Bos taurus STUB1, E3 ubiquitin-protein ligase CHIP

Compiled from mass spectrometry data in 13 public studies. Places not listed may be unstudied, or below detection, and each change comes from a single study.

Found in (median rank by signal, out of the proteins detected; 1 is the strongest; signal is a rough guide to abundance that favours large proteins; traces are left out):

  8-12 cell embryo: #120 of 1600 (1 study)
  4-6 cell embryo: #200 of 1600 (1 study)
  embryo: #240 of 1700 (1 study)
  oocytes: #220 of 840 (1 study)
  granulosa cells: #860 of 4100 (1 study)
  myoblasts: #1000 of 4800 (1 study)
  rumen epithelium: #970 of 3000 (1 study)
  blastocyst: #850 of 2200 (2 studies, 500 to 1200)
  arcuate nucleus: #1300 of 4300 (1 study)
  testis: #1300 of 4400 (1 study)
  MDBK cells: #1200 of 3100 (1 study)
  MDBK cells (Bos taurus with Caprine alphaherpesvirus 1): #1200 of 3100 (1 study)
  kidney: #1600 of 5200 (1 study)
  sperm: #1300 of 2500 (1 study)
  anterior pituitary: #2200 of 3800 (1 study)

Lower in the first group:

  pools of 4 in vivo-developed embryos from Holstein donor cows; blastocyst vs 8-12 cell stage: 2x (n=4)